== At5g24690 (Uncharacterized protein At5g24690) in Arabidopsis thaliana ==

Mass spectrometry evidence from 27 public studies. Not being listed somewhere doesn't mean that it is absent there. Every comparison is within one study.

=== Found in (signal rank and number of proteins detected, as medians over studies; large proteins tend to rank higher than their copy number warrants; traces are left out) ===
shoot; rank 1200 of 4800 (4 studies, 900 to 3200)
rosette; rank 1500 of 4600 (2 studies, 1200 to 1800)
seedling; rank 1500 of 4300 (11 studies, middle half 1100 to 2000)
leaf; rank 1500 of 3100 (5 studies, 680 to 2500)
seedling (Arabidopsis thaliana with Actinacidiphila bryophytorum); rank 1400 of 2400 (1 study)
seedling (Arabidopsis thaliana with Actinacidiphila cocklensis); rank 1400 of 2400 (1 study)
whole plant; rank 2000 of 4500 (4 studies, 840 to 2200)
leaf epidermis; rank 1900 of 3700 (1 study)
leaf epidermis (Arabidopsis thaliana with Fusarium graminearum); rank 2200 of 3600 (1 study)
cell suspension culture; rank 2600 of 4800 (1 study)
root; rank 3900 of 7100 (4 studies, 3000 to 4600)

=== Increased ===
whole seedlings of Arabidopsis thaliana Col-0 grown 3 days in the dark | 24 h white light vs 0 h (etiolated) | 1.6x (n=3)
whole seedlings of Arabidopsis thaliana Col-0 grown 3 days in the dark | 48 h white light vs 0 h (etiolated) | 1.8x (n=3)
whole seedlings of Arabidopsis thaliana Col-0 grown 3 days in the dark | 72 h white light vs 0 h (etiolated) | 1.8x (n=3)
whole seedlings of Arabidopsis thaliana Col-0 grown 3 days in the dark | 96 h white light vs 0 h (etiolated) | 1.8x (n=3)
shoots of Arabidopsis thaliana seedlings | 48 h phosphate resupply vs continued phosphate starvation | 2.8x (n=4)

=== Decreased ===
seedlings of Arabidopsis thaliana Col-0 | 150 mM NaCl for 2 days vs untreated, in Col-0 | 1.8x (n=3)
Arabidopsis thaliana Col-0 plants | carbon starvation vs control with carbon | 2.9x (n=4)
Arabidopsis thaliana Col-0 plants | nitrogen starvation vs control with nitrogen | 1.9x (n=4)
Arabidopsis thaliana plants | carbon starvation vs control with carbon, in atg5 knockout | 5.3x (n=4)
Arabidopsis thaliana plants | nitrogen starvation vs control with nitrogen, in atg5 knockout | 6.2x (n=4); this study has 3 more such comparisons